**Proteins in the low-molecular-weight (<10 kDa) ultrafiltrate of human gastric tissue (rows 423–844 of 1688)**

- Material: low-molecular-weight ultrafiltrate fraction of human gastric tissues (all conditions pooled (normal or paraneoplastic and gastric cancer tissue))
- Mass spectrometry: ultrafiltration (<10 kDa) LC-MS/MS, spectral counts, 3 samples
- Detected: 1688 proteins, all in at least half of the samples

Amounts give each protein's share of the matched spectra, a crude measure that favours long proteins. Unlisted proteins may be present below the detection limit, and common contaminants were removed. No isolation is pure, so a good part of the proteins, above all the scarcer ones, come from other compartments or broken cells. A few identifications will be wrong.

rank,gene_name,amount (%),detected_in,known_location
423,RPS3,0.056,2/3,cytoplasm and nucleus
424,LMNB1,0.056,2/3,nucleus
425,DBT,0.056,2/3,mitochondrion
426,CCT3,0.056,2/3,cytoplasm
427,ACTR3,0.056,2/3,cytoplasm and cytoskeleton
428,PIN4,0.056,3/3,nucleus and nucleolus
429,HNRNPAB,0.055,3/3,nucleus and cytoplasm
430,SH3BGRL3,0.055,3/3,cytoplasm and cytosol
431,HSPB6,0.055,3/3,cytoplasm and nucleus
432,PAICS,0.055,3/3,
433,PALLD,0.055,3/3,cytoplasm and cytoskeleton
434,ETFB,0.055,2/3,mitochondrion
435,LMAN1,0.055,2/3,endoplasmic reticulum and Golgi
436,YARS1,0.055,2/3,cytoplasm and nucleus
437,IGHG2,0.055,2/3,secreted and cell membrane
438,RPS8,0.054,3/3,cytoplasm and membrane
439,RPS28,0.054,3/3,cytoplasm and cytosol
440,GSTM2,0.054,2/3,cytoplasm
441,PGM1,0.054,2/3,cytoplasm
442,PNP,0.054,2/3,cytoplasm
443,TKT,0.054,2/3,
444,ATIC,0.054,2/3,cytoplasm and cytosol
445,MTPN,0.053,3/3,cytoplasm and nucleus
446,RPL10A,0.053,2/3,cytoplasm
447,TALDO1,0.053,2/3,nucleus and cytoplasm
448,ANXA10,0.053,2/3,
449,ACAA2,0.053,2/3,mitochondrion
450,PRDX2,0.053,2/3,cytoplasm
451,KRT20,0.053,3/3,cytoplasm
452,PHPT1,0.052,3/3,cytoplasm
453,FAM107B,0.052,3/3,
454,WDR1,0.052,2/3,cytoplasm and cytoskeleton
455,AZGP1,0.052,2/3,secreted
456,ARPC3,0.052,2/3,cytoplasm and cytoskeleton
457,COPG1,0.052,2/3,cytoplasm and Golgi
458,HNRNPA3,0.052,2/3,nucleus
459,RPL19,0.051,3/3,cytoplasm
460,FBL,0.051,3/3,nucleus and nucleolus
461,DCN,0.051,2/3,secreted and extracellular space
462,DCTN2,0.051,2/3,cytoplasm and cytoskeleton
463,HNRNPA1,0.051,2/3,nucleus and cytoplasm
464,GLOD4,0.051,2/3,mitochondrion
465,AARS1,0.051,2/3,cytoplasm and nucleus
466,RPL27A,0.05,3/3,cytoplasm
467,SEPTIN7,0.05,3/3,cytoplasm and chromosome
468,U2AF2,0.05,3/3,nucleus
469,ATP5PB,0.05,2/3,mitochondrion
470,ARHGDIA,0.05,2/3,cytoplasm
471,GFPT1,0.05,2/3,
472,RPN1,0.05,2/3,endoplasmic reticulum and melanosome
473,MCCC2,0.05,2/3,mitochondrion
474,PDIA2,0.05,2/3,endoplasmic reticulum
475,SF3A1,0.049,3/3,nucleus
476,SNX3,0.049,3/3,early endosome and cytoplasmic vesicle
477,RNASE3,0.049,3/3,secreted
478,NDRG1,0.049,3/3,cytoplasm and cytosol
479,BCAP31,0.049,2/3,endoplasmic reticulum
480,PACSIN2,0.049,2/3,cytoplasm and cytoskeleton
481,LUM,0.049,2/3,secreted and extracellular space
482,PGLS,0.049,2/3,cytoplasm
483,ERO1A,0.049,2/3,endoplasmic reticulum and Golgi
484,PSMC3,0.049,2/3,cytoplasm and nucleus
485,TPSB2,0.049,2/3,secreted
486,GARS1,0.049,2/3,cytoplasm and cell projection
487,PPA2,0.049,2/3,mitochondrion
488,ABHD14B,0.048,3/3,cytoplasm and nucleus
489,PNPO,0.048,2/3,
490,FUS,0.048,2/3,nucleus
491,SDHB,0.048,2/3,mitochondrion
492,PRDX4,0.048,2/3,cytoplasm and endoplasmic reticulum
493,H3-3A,0.047,3/3,nucleus and chromosome
494,SAFB,0.047,3/3,nucleus
495,LGALS3BP,0.047,3/3,secreted and extracellular space
496,ANXA11,0.047,2/3,cytoplasm and melanosome
497,PSME2,0.047,2/3,
498,GSTO1,0.047,2/3,cytoplasm and cytosol
499,PSMC2,0.047,2/3,cytoplasm
500,ADA,0.047,2/3,cell membrane and cell junction
501,MACROH2A1,0.047,2/3,nucleus and chromosome
502,PGD,0.047,2/3,cytoplasm
503,EIF3J,0.046,3/3,cytoplasm
504,ALDH1L2,0.046,3/3,mitochondrion
505,VAPA,0.046,2/3,endoplasmic reticulum and cell membrane
506,COX4I1,0.046,2/3,mitochondrion
507,DNAJB11,0.046,2/3,endoplasmic reticulum
508,MAPRE1,0.046,2/3,cytoplasm and cytoskeleton
509,PSMC5,0.046,2/3,cytoplasm and nucleus
510,RPS9,0.046,2/3,cytoplasm and nucleus
511,GC,0.046,2/3,secreted
512,PDCD6IP,0.046,2/3,cytoplasm and cytosol
513,LGALS1,0.046,2/3,secreted and extracellular space
514,HADHB,0.046,2/3,mitochondrion and endoplasmic reticulum
515,CAPZB,0.046,2/3,cytoplasm and cytoskeleton
516,G6PD,0.046,2/3,cytoplasm and cytosol
517,STAT1,0.046,2/3,cytoplasm and nucleus
518,NOP58,0.045,3/3,nucleus and nucleolus
519,COPA,0.045,2/3,cytoplasm and Golgi
520,S100A9,0.045,2/3,secreted and cytoplasm
521,S100A8,0.045,2/3,secreted and cytoplasm
522,COX6C,0.045,2/3,mitochondrion
523,RPS15A,0.045,2/3,cytoplasm and nucleus
524,RAB2A,0.045,2/3,endoplasmic reticulum and melanosome
525,EHD1,0.045,2/3,recycling endosome membrane and early endosome membrane
526,RPSA,0.045,2/3,cell membrane and cytoplasm
527,ATP5F1C,0.045,2/3,mitochondrion
528,LRRC47,0.045,2/3,
529,COL6A2,0.045,2/3,secreted and extracellular space
530,VASP,0.045,2/3,cytoplasm and cytoskeleton
531,ARF1,0.045,2/3,Golgi and synapse
532,EEF1D,0.045,2/3,nucleus
533,TMOD3,0.045,2/3,cytoplasm and cytoskeleton
534,NPEPPS,0.045,2/3,cytoplasm and cytosol
535,MIA3,0.044,3/3,endoplasmic reticulum
536,OCIAD1,0.044,3/3,endosome
537,CTSG,0.044,3/3,cell membrane and cytoplasmic granule
538,CCAR2,0.044,3/3,nucleus and cytoplasm
539,JCHAIN,0.044,3/3,secreted
540,ELAVL1,0.044,2/3,cytoplasm and nucleus
541,RAB1A,0.044,2/3,Golgi and endoplasmic reticulum
542,CRK,0.044,2/3,cytoplasm and cell membrane
543,FTL,0.044,2/3,cytoplasmic vesicle and autophagosome
544,UQCRFS1,0.044,2/3,mitochondrion
545,AIMP1,0.044,2/3,nucleus and cytoplasm
546,ARHGAP1,0.044,2/3,cytoplasm
547,CYB5R1,0.044,2/3,membrane
548,SUMF2,0.044,2/3,endoplasmic reticulum
549,NSF,0.044,2/3,cytoplasm
550,GALE,0.044,2/3,
551,SAMHD1,0.044,2/3,nucleus and chromosome
552,HSD17B10,0.044,2/3,mitochondrion
553,ALDH7A1,0.044,2/3,cytoplasm and cytosol
554,OXSR1,0.043,3/3,cytoplasm
555,SLK,0.043,3/3,cytoplasm
556,SRSF3,0.043,3/3,nucleus and cytoplasm
557,SPCS2,0.043,3/3,endoplasmic reticulum
558,PSMC6,0.043,2/3,cytoplasm and nucleus
559,CAPNS1,0.043,2/3,cytoplasm and cell membrane
560,HBD,0.043,2/3,
561,USP14,0.043,2/3,cytoplasm and cell membrane
562,TPM3,0.043,2/3,cytoplasm and cytoskeleton
563,UQCRC1,0.043,2/3,mitochondrion
564,NANS,0.043,2/3,
565,GDI1,0.043,2/3,cytoplasm and Golgi
566,RPL36AL,0.042,2/3,cytoplasm
567,COPB2,0.042,3/3,cytoplasm and cytosol
568,CCDC47,0.042,3/3,endoplasmic reticulum and rough endoplasmic reticulum membrane
569,TIMM44,0.042,3/3,mitochondrion
570,APOA2,0.042,3/3,secreted
571,RGS10,0.042,3/3,cytoplasm and cytosol
572,PSMC1,0.042,3/3,cytoplasm and nucleus
573,EIF2S1,0.042,3/3,cytoplasm and stress granule
574,COL18A1,0.042,2/3,secreted and extracellular space
575,ST13P4,0.042,2/3,cytoplasm
576,CLU,0.042,2/3,secreted and cytoplasm
577,ALDH2,0.042,2/3,mitochondrion
578,SORBS2,0.042,2/3,cytoplasm and perinuclear region
579,DHX9,0.042,2/3,nucleus and nucleoplasm
580,HK1,0.042,2/3,mitochondrion and cytoplasm
581,PA2G4,0.042,2/3,cytoplasm and nucleus
582,S100A6,0.041,3/3,nucleus and cytoplasm
583,RBM39,0.041,3/3,nucleus
584,DKC1,0.041,3/3,nucleus and nucleolus
585,ARFIP1,0.041,3/3,Golgi
586,CNN3,0.041,2/3,
587,SEC22B,0.041,2/3,endoplasmic reticulum and Golgi
588,APOA4,0.041,2/3,secreted
589,TPR,0.041,2/3,nucleus and nuclear pore complex
590,MYO1C,0.041,2/3,cytoplasm and nucleus
591,DLST,0.041,2/3,mitochondrion and nucleus
592,PGC,0.041,2/3,secreted
593,PDIA5,0.041,2/3,endoplasmic reticulum
594,DLD,0.041,2/3,mitochondrion and nucleus
595,SRSF1,0.041,2/3,cytoplasm and nucleus
596,GDI2,0.041,2/3,cytoplasm and membrane
597,CHMP4A,0.04,3/3,cytoplasmic vesicle membrane and late endosome membrane
598,LPP,0.04,3/3,nucleus and cytoplasm
599,MLPH,0.04,3/3,cytoplasm
600,UQCRB,0.04,2/3,mitochondrion
601,COPB1,0.04,2/3,cytoplasm and Golgi
602,FAM3D,0.04,2/3,secreted
603,FUBP1,0.04,2/3,nucleus
604,YWHAQ,0.04,2/3,cytoplasm
605,HNRNPF,0.04,2/3,nucleus and nucleoplasm
606,MPST,0.04,2/3,cytoplasm and mitochondrion
607,GSTT1,0.04,2/3,cytoplasm
608,CPT2,0.04,2/3,mitochondrion
609,RAB7A,0.04,2/3,cytoplasmic vesicle and phagosome membrane
610,ACTR2,0.04,2/3,cytoplasm and cytoskeleton
611,ARG1,0.039,2/3,cytoplasm and cytoplasmic granule
612,LBR,0.039,2/3,nucleus and endoplasmic reticulum
613,PSMD9,0.039,3/3,
614,AKAP12,0.039,3/3,cytoplasm and cell cortex
615,NDUFB10,0.039,2/3,mitochondrion
616,ORM1,0.039,2/3,secreted
617,RTRAF,0.039,2/3,nucleus and cytoplasm
618,DDT,0.039,2/3,cytoplasm
619,ECI2,0.039,2/3,mitochondrion and peroxisome
620,NDUFS3,0.039,2/3,mitochondrion
621,VDAC1,0.039,2/3,mitochondrion and cell membrane
622,CCT4,0.039,2/3,cytoplasm and melanosome
623,ETFA,0.039,2/3,mitochondrion
624,PDHB,0.039,2/3,mitochondrion
625,ARPC2,0.039,2/3,cytoplasm and cytoskeleton
626,ME2,0.039,2/3,mitochondrion
627,ECH1,0.039,2/3,mitochondrion and peroxisome
628,EPS15,0.038,3/3,cytoplasm and cell membrane
629,ARFGAP2,0.038,3/3,cytoplasm and Golgi
630,NES,0.038,3/3,
631,PCBP2,0.038,3/3,nucleus and cytoplasm
632,CSRP2,0.038,3/3,nucleus
633,CYB5A,0.038,2/3,endoplasmic reticulum and microsome membrane
634,NDUFA12,0.038,2/3,mitochondrion
635,COL15A1,0.038,2/3,secreted and extracellular space
636,RHOA,0.038,2/3,cell membrane and cytoplasm
637,RPS5,0.038,2/3,cytoplasm and nucleus
638,TJP1,0.038,2/3,cell membrane and cell junction
639,MUC5AC,0.038,2/3,secreted
640,NQO1,0.038,2/3,cytoplasm and cytosol
641,SEPTIN2,0.038,2/3,cytoplasm and cytoskeleton
642,SSBP1,0.038,2/3,mitochondrion
643,UQCRC2,0.038,2/3,mitochondrion
644,SERPINB6,0.038,2/3,cytoplasm
645,TAF15,0.037,3/3,nucleus and cytoplasm
646,TAX1BP3,0.037,3/3,cytoplasm and nucleus
647,KPNA4,0.037,3/3,cytoplasm and nucleus
648,STIM1,0.037,3/3,cell membrane and endoplasmic reticulum
649,GLRX,0.037,3/3,cytoplasm
650,CHP1,0.037,2/3,nucleus and cytoplasm
651,RPL18,0.037,2/3,cytoplasm and cytosol
652,ATP6V1E1,0.037,2/3,apical cell membrane and cytoplasmic vesicle
653,S100A10,0.037,2/3,
654,RAB11B,0.037,2/3,recycling endosome membrane and cytoplasmic vesicle
655,RPS16,0.037,2/3,cytoplasm and nucleus
656,SLC4A2,0.037,2/3,apical cell membrane and basolateral cell membrane
657,CAPZA1,0.037,2/3,cytoplasm and cytoskeleton
658,RPS10,0.037,2/3,cytoplasm and nucleus
659,RPS21,0.037,2/3,cytoplasm and cytosol
660,EIF3E,0.037,2/3,cytoplasm and nucleus
661,CCT5,0.037,2/3,cytoplasm and cytoskeleton
662,AHCY,0.037,2/3,cytoplasm and melanosome
663,HPX,0.037,2/3,secreted
664,SARS1,0.037,2/3,cytoplasm and nucleus
665,UGP2,0.037,2/3,cytoplasm
666,KIAA1217,0.036,2/3,cytoplasm and cytoskeleton
667,IK,0.036,2/3,nucleus and nucleoplasm
668,CHD4,0.036,2/3,nucleus and cytoplasm
669,DNAJB2,0.036,2/3,cytoplasm and nucleus
670,DDX46,0.036,3/3,nucleus and cajal body
671,PIN1,0.036,3/3,nucleus and cytoplasm
672,UBA2,0.036,3/3,cytoplasm and nucleus
673,PYM1,0.036,3/3,cytoplasm and nucleus
674,NDUFV2,0.036,2/3,mitochondrion
675,RPL10,0.036,2/3,cytoplasm
676,C1QBP,0.036,2/3,mitochondrion and nucleus
677,SPR,0.036,2/3,cytoplasm
678,TCP1,0.036,2/3,cytoplasm and cytosol
679,SQOR,0.036,2/3,mitochondrion
680,PSMB1,0.036,2/3,cytoplasm and nucleus
681,FBP1,0.036,2/3,
682,HSPA4,0.036,2/3,cytoplasm
683,SART1,0.035,3/3,nucleus
684,DRG2,0.035,3/3,nucleus and cytoplasm
685,PALM,0.035,3/3,cell membrane and cell projection
686,UBE2D3,0.035,3/3,cell membrane and endosome membrane
687,MISP3,0.035,3/3,
688,H2AC4,0.035,3/3,nucleus and chromosome
689,EPB41L1,0.035,2/3,cytoplasm and cytoskeleton
690,ATP1A1,0.035,2/3,cell membrane and basolateral cell membrane
691,EIF2S2,0.035,2/3,cytoplasm and cytosol
692,RPL22,0.035,2/3,cytoplasm
693,HNRNPL,0.035,2/3,nucleus and nucleoplasm
694,SUCLG1,0.035,2/3,mitochondrion
695,RPLP0,0.035,2/3,nucleus and cytoplasm
696,HARS1,0.035,2/3,cytoplasm
697,CCT7,0.035,2/3,cytoplasm
698,NARS1,0.035,2/3,cytoplasm
699,NDUFS1,0.035,2/3,mitochondrion
700,IDH3A,0.035,2/3,mitochondrion
701,CCT6A,0.035,2/3,cytoplasm
702,CAPN1,0.035,2/3,cytoplasm and cell membrane
703,RNPEP,0.035,2/3,secreted
704,PSIP1,0.034,3/3,nucleus
705,GIT2,0.034,3/3,
706,PQBP1,0.034,3/3,nucleus and cytoplasmic granule
707,RPS20,0.034,2/3,cytoplasm
708,ST13P5,0.034,2/3,cytoplasm
709,UBE2N,0.034,2/3,nucleus and cytoplasm
710,SFN,0.034,2/3,cytoplasm and nucleus
711,PSMA1,0.034,2/3,cytoplasm and nucleus
712,CNPY2,0.034,2/3,endoplasmic reticulum
713,HSD17B4,0.034,2/3,peroxisome
714,OSTF1,0.034,2/3,cytoplasm
715,YWHAH,0.034,2/3,
716,CKMT1A,0.034,2/3,mitochondrion
717,HMGCS2,0.034,2/3,mitochondrion
718,PSMA2,0.034,2/3,cytoplasm and nucleus
719,NAGK,0.034,2/3,
720,NGLY1,0.033,2/3,cytoplasm
721,LYAR,0.033,2/3,nucleus and nucleolus
722,LSR,0.033,2/3,cell membrane and cell junction
723,ZC3H11A,0.033,2/3,nucleus
724,PTGES3,0.033,2/3,cytoplasm
725,EPB41L3,0.033,2/3,cytoplasm and cytoskeleton
726,DFFA,0.033,2/3,cytoplasm
727,SYTL2,0.033,2/3,cytoplasm and cell membrane
728,ABCF1,0.033,2/3,cytoplasm and nucleus
729,DDX42,0.033,2/3,cytoplasm and nucleus
730,RPL15,0.033,2/3,cytoplasm
731,PCMT1,0.033,2/3,cytoplasm and cytosol
732,USO1,0.033,2/3,cytoplasm and cytosol
733,CLIC4,0.033,2/3,cytoplasm and cytoskeleton
734,PFKP,0.033,2/3,cytoplasm
735,SERPING1,0.033,2/3,secreted
736,ALDH1B1,0.033,2/3,mitochondrion
737,PSMA7,0.033,2/3,cytoplasm and nucleus
738,TST,0.033,2/3,mitochondrion
739,PSMB4,0.033,2/3,cytoplasm and nucleus
740,DECR1,0.033,2/3,mitochondrion
741,ACADM,0.033,2/3,mitochondrion
742,RACK1,0.033,2/3,cell membrane and cytoplasm
743,ACADS,0.033,2/3,mitochondrion
744,UGGT1,0.033,2/3,endoplasmic reticulum
745,UBE2V2,0.032,3/3,
746,DNAJC2,0.032,3/3,nucleus and cytoplasm
747,RSL1D1,0.032,3/3,nucleus and nucleolus
748,RSU1,0.032,2/3,
749,KPNB1,0.032,2/3,cytoplasm and nucleus
750,PHB1,0.032,2/3,mitochondrion and nucleus
751,ARHGDIB,0.032,2/3,cytoplasm and cytosol
752,SET,0.032,2/3,cytoplasm and cytosol
753,GATD3,0.032,2/3,mitochondrion
754,F13A1,0.032,2/3,cytoplasm and secreted
755,KIF5B,0.032,2/3,cytoplasm and cytoskeleton
756,ASPH,0.032,2/3,endoplasmic reticulum and sarcoplasmic reticulum membrane
757,A1BG,0.032,2/3,secreted
758,ALDH9A1,0.032,2/3,cytoplasm and cytosol
759,ADH1B,0.032,2/3,cytoplasm
760,IARS2,0.032,2/3,mitochondrion
761,PDHA1,0.032,2/3,mitochondrion
762,PPA1,0.032,2/3,cytoplasm
763,MMUT,0.032,2/3,mitochondrion and cytoplasm
764,EBP,0.031,2/3,endoplasmic reticulum and nucleus
765,CHMP5,0.031,2/3,cytoplasm and cytosol
766,PNN,0.031,2/3,nucleus and cell junction
767,SNX18,0.031,2/3,endomembrane system and endosome membrane
768,RBM14,0.031,2/3,nucleus and nucleolus
769,G3BP2,0.031,2/3,cytoplasm and stress granule
770,HMOX2,0.031,2/3,microsome membrane and endoplasmic reticulum
771,FGD4,0.031,2/3,cytoplasm and cytoskeleton
772,SH3GLB2,0.031,2/3,cytoplasm
773,GLO1,0.031,2/3,
774,NAPA,0.031,2/3,cell membrane
775,MIX23,0.031,2/3,
776,RPL27,0.031,2/3,cytoplasm and cytosol
777,ERP44,0.031,2/3,endoplasmic reticulum
778,ARPC5,0.031,2/3,cytoplasm and cytoskeleton
779,PMM2,0.031,2/3,cytoplasm
780,RPS12,0.031,2/3,cytoplasm and nucleus
781,CTSB,0.031,2/3,lysosome and melanosome
782,PPP1R7,0.031,2/3,nucleus
783,CAMK2D,0.031,2/3,cell membrane and sarcolemma
784,APRT,0.031,2/3,cytoplasm
785,ILF2,0.031,2/3,nucleus and nucleolus
786,YBX3,0.031,2/3,cytoplasm and nucleus
787,DDX1,0.031,2/3,nucleus and cytoplasm
788,DDAH1,0.031,2/3,
789,GPX1,0.03,2/3,cytoplasm and mitochondrion
790,ATP5PF,0.03,2/3,mitochondrion
791,SNX1,0.03,2/3,endosome membrane and Golgi
792,RPS15,0.03,2/3,cytoplasm
793,PBXIP1,0.03,2/3,cytoplasm and cytoskeleton
794,DCTN1,0.03,2/3,cytoplasm and cytoskeleton
795,RPL11,0.03,2/3,nucleus and nucleolus
796,PCBD1,0.03,2/3,cytoplasm and nucleus
797,RPLP2,0.03,2/3,
798,RPS13,0.03,2/3,cytoplasm and nucleus
799,VPS35,0.03,2/3,cytoplasm and membrane
800,ALDH18A1,0.03,2/3,mitochondrion
801,DCXR,0.03,2/3,membrane
802,PSMA6,0.03,2/3,cytoplasm and nucleus
803,ALDH4A1,0.03,2/3,mitochondrion
804,PSMA3,0.03,2/3,cytoplasm and nucleus
805,CARS1,0.03,2/3,cytoplasm
806,TGFBI,0.03,2/3,secreted and extracellular space
807,CKM,0.029,2/3,cytoplasm
808,COX5A,0.029,2/3,mitochondrion
809,PPIF,0.029,2/3,mitochondrion
810,PDCD6,0.029,2/3,endoplasmic reticulum and cytoplasmic vesicle
811,COX5B,0.029,2/3,mitochondrion
812,NAXD,0.029,2/3,mitochondrion
813,GSTM3,0.029,2/3,cytoplasm
814,ASAH1,0.029,2/3,lysosome and secreted
815,SUCLA2,0.029,2/3,mitochondrion
816,CDC37,0.029,2/3,cytoplasm
817,HSDL2,0.029,2/3,peroxisome and mitochondrion
818,PRELP,0.029,2/3,secreted and extracellular space
819,NDUFA9,0.029,2/3,mitochondrion
820,HSPH1,0.029,2/3,cytoplasm
821,DBN1,0.028,2/3,cytoplasm and cell projection
822,AGR3,0.028,2/3,endoplasmic reticulum
823,PTGES2,0.028,2/3,Golgi and cytoplasm
824,DEK,0.028,2/3,nucleus
825,OTUB1,0.028,2/3,cytoplasm
826,CA9,0.028,2/3,nucleus and nucleolus
827,SCFD1,0.028,2/3,cytoplasm and endoplasmic reticulum
828,DLG1,0.028,2/3,cell membrane and basolateral cell membrane
829,TPP1,0.028,2/3,lysosome and melanosome
830,RPS7,0.028,2/3,cytoplasm and cytoskeleton
831,PTPN6,0.028,2/3,cytoplasm and nucleus
832,PCK2,0.028,2/3,mitochondrion
833,ECHDC3,0.028,2/3,mitochondrion
834,FARSB,0.028,2/3,cytoplasm
835,GCLC,0.028,2/3,
836,SEC31A,0.028,2/3,cytoplasm and cytoplasmic vesicle
837,GMDS,0.028,2/3,
838,ACAA1,0.028,2/3,peroxisome
839,CRYZ,0.028,2/3,cytoplasm
840,DNAJC8,0.027,2/3,nucleus
841,OPA1,0.027,2/3,mitochondrion
842,ORM2,0.027,2/3,secreted
843,PEA15,0.027,2/3,cytoplasm
844,ATP6V1G1,0.027,2/3,apical cell membrane